**Rattus norvegicus Dpp7 Dipeptidyl peptidase 2**

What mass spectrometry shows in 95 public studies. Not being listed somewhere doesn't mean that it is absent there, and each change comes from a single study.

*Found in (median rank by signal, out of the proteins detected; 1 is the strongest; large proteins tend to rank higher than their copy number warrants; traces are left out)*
  urine [rank 35 of 1900 (1 study)]
  bone marrow mesenchymal stromal cells [rank 200 of 7300 (1 study)]
  dorsal striatum [rank 23 of 66 (1 study)]
  amygdala [rank 30 of 76 (1 study)]
  oligodendrocyte precursor cells [rank 210 of 3400 (1 study)]
  hypothalamus [rank 32 of 77 (1 study)]
  prefrontal cortex [rank 34 of 64 (1 study)]
  cerebrospinal fluid [rank 140 of 730 (2 studies, 120 to 150)]
  NR8383 cells [rank 330 of 3700 (2 studies, 250 to 410)]
  cultured neuronal cells [rank 500 of 6300 (1 study)]
  kidney tubules [rank 500 of 5900 (1 study)]
  cardiomyocyte-neuron co-culture [rank 340 of 2500 (1 study)]
  ovary [rank 340 of 2400 (1 study)]
  RCS cells [rank 420 of 3400 (1 study)]
  kidney [rank 470 of 4000 (6 studies, 290 to 820)]
  Sertoli cells [rank 520 of 4400 (1 study)]
  R28 cells [rank 520 of 4200 (1 study)]
  intestinal fluid [rank 180 of 480 (1 study)]
  NR8383 macrophages [rank 320 of 1300 (1 study)]
  INS-1 cells [rank 630 of 5000 (1 study)]
  periodontal ligament [rank 120 of 190 (1 study)]
  cerebellar white matter [rank 650 of 4900 (1 study)]
  INS-1E cells [rank 850 of 6300 (2 studies, 640 to 1100)]
  trigeminal ganglion [rank 810 of 4800 (1 study)]
  INS-1 832/13 cells [rank 680 of 3200 (1 study)]
  atrial cardiomyocytes [rank 790 of 4400 (1 study)]
  glomerulus [rank 950 of 6200 (1 study)]
  cerebellum molecular layer [rank 900 of 5100 (1 study)]
  lung [rank 940 of 5100 (3 studies, 800 to 1100)]
  medial prefrontal cortex [rank 940 of 4500 (1 study)]
  cardiomyocytes [rank 900 of 3500 (4 studies, 620 to 1300)]
  thymus [rank 950 of 3800 (1 study)]
  submandibular gland [rank 1100 of 4700 (1 study)]
  heart ventricle [rank 800 of 2100 (1 study)]
  cochlea [rank 810 of 2000 (1 study)]
  skeletal muscle [rank 950 of 2600 (2 studies, 810 to 1100)]
  right atrium [rank 1400 of 5700 (1 study)]
  left atrium [rank 1400 of 5600 (1 study)]
  cardiac fibroblasts [rank 1000 of 2800 (1 study)]
  colon [rank 840 of 1800 (1 study)]
  visual cortex [rank 900 of 1900 (1 study)]
  PC12 cells [rank 1200 of 3600 (3 studies, 510 to 1600)]
  cerebral cortex [rank 1400 of 3900 (1 study)]
  spinal cord [rank 1600 of 5500 (4 studies, 900 to 4100)]
  left ventricle [rank 1600 of 5400 (1 study)]
  heart primordium [rank 1900 of 7200 (1 study)]
  primitive heart tube [rank 1900 of 7100 (1 study)]
  cortical neurons [rank 1300 of 3300 (2 studies, 1200 to 1400)]
  testis [rank 1300 of 3000 (4 studies, 1100 to 1900)]
  frontal cortex [rank 1900 of 5800 (2 studies, 1300 to 2400)]
  spleen [rank 1300 of 2600 (1 study)]
  C6 cells [rank 900 of 1300 (1 study)]
  right ventricle [rank 1800 of 5300 (1 study)]
  prostate [rank 1700 of 3900 (1 study)]
  hippocampus [rank 1900 of 4800 (7 studies, 1500 to 2500)]
  heart [rank 1900 of 4500 (6 studies, 840 to 2900)]
  liver [rank 1700 of 3500 (7 studies, 970 to 2300)]
  heart left ventricle [rank 1700 of 3300 (4 studies, 570 to 1900)]
  lateral septum [rank 1900 of 3800 (1 study)]
  spermatocytes [rank 2100 of 4300 (1 study)]
  nucleus accumbens [rank 2200 of 4600 (3 studies, 42 to 3600)]
  brain [rank 1800 of 3200 (9 studies, middle half 1400 to 2000)]
  neurointermediate lobe of pituitary [rank 2800 of 7400 (2 studies, 2500 to 3200)]
  medial amygdala [rank 2300 of 4500 (1 study)]
  spermatids [rank 2400 of 4200 (1 study)]
  astrocytes [rank 2300 of 3700 (1 study)]

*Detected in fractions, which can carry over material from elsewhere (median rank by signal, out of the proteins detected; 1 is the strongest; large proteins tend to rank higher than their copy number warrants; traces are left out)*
  cultured neuronal cells, culture medium [rank 240 of 2900 (1 study)]
  INS-1E cells, membranes [rank 490 of 9300 (1 study)]
  kidney, mitochondria [rank 180 of 810 (1 study)]
  outer renal cortex, depleted of abundant proteins [rank 290 of 1500 (1 study)]
  juxtamedullary renal cortex, depleted of abundant proteins [rank 290 of 1500 (1 study)]
  PC12 cells, culture medium [rank 320 of 1600 (2 studies, 300 to 350)]
  cardiomyocytes, membranes and myofilaments [rank 380 of 1500 (1 study)]
  frontal cortex, synaptosomes [rank 2000 of 6700 (1 study)]
  INS-1E cells, nucleus [rank 2300 of 9300 (1 study)]

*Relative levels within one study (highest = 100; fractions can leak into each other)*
  kidney 100, lung 17, testis 15, brain 14, down to liver 7
  kidney 100, skeletal muscle 30, lung 24, testis 15
  fractions of INS-1E cells: membranes 100, whole 44, nucleus 15, cytoplasm 5

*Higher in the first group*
  MCAO with 7 days reperfusion vs sham — right cerebral cortex of adult rats — 2.7-fold (n=4)
  MCAO with 14 days reperfusion vs sham — right cerebral cortex of adult rats — 2.3-fold (n=4)
  3 days of differentiation vs undifferentiated myoblasts — membrane-enriched fraction of rat L6 myoblast cell line differentiated into myotubes — 2.7-fold (n=3)
  7-day myotubes vs undifferentiated myoblasts — membrane-enriched fraction of rat L6 myoblast cell line differentiated into myotubes — 3.2-fold (n=3)
  VAMP7 knockout vs wild type — secreted proteins in the culture medium of rat PC12 cells — 2.4-fold (n=3)
  3D spheroid culture vs 2D monolayer culture — primary cells from DMBA-induced mammary tumours of female Wistar rats, expanded in culture — 2.2-fold (n=5)
  Torin1 vs untreated, Fam134a knockout — rat RCS chondrosarcoma cells — 1.5-fold (n=4)

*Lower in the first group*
  bile acid diet (1% w/w, 10 days) vs control diet — colonic epithelial cells isolated from male Wistar Munich rats — 1.7-fold (n=5)

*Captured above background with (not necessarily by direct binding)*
  UV crosslinking vs no UV, after pacSph labelling — streptavidin pull-downs of pacSph-labelled sphingolipid-protein complexes from Sgpl1-knockout rat Ins1E cells — 8.4-fold (n=4, technical repeats)

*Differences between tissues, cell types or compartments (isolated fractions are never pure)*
  cytoplasm vs total lysate — Rattus norvegicus INS-1E cells — 12-fold lower (n=3)
  membrane fraction vs total lysate — Rattus norvegicus INS-1E cells — 1.9-fold higher (n=3)
  nucleus vs total lysate — Rattus norvegicus INS-1E cells — 2.8-fold lower (n=3)
  kidney vs lung — Rattus norvegicus — 6.1-fold higher (n=8, technical repeats)
  kidney vs liver — Rattus norvegicus — 11-fold higher (n=3)
  tubules vs glomeruli, after ex vivo perifusion — Rattus norvegicus — 3.6-fold higher (n=3)
  liver vs brain — Rattus norvegicus — 2.1-fold lower (n=8, technical repeats)
  lung vs kidney — Rattus norvegicus — 4.6-fold lower (n=4)
  leg muscle vs kidney — Rattus norvegicus — 3-fold lower (n=4)
  testis vs liver, both fresh frozen — Rattus norvegicus — 2.8-fold higher (n=4)
  testis vs kidney — Rattus norvegicus — 6.2-fold lower (n=4)